== Helicobacter pylori rplV Large ribosomal subunit protein uL22 ==

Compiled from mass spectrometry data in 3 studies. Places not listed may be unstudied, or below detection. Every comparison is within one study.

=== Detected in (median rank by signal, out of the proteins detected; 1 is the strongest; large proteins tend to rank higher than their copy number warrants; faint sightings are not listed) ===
* cultured cells; rank 260 of 1100 (3 studies, 100 to 280)

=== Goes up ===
* trypsin shaving vs no trypsin, 10 min, unfixed cells — shaving supernatant of live Helicobacter pylori strain J99 cells — 11× (n=4)
* trypsin shaving vs no trypsin, 20 min, unfixed cells — shaving supernatant of live Helicobacter pylori strain J99 cells — 17× (n=4)
* trypsin shaving vs no trypsin, 30 min, unfixed cells — shaving supernatant of live Helicobacter pylori strain J99 cells — 10× (n=4)
* trypsin shaving vs no trypsin, 10 min, PFA-fixed cells — shaving supernatant of live Helicobacter pylori strain J99 cells — 2.1× (n=4); this study has 2 more such comparisons

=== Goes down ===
* luteolin (32 ug/ml, 24 h) vs DMSO — Helicobacter pylori ATCC 43504 cultures — 1.7× (n=3)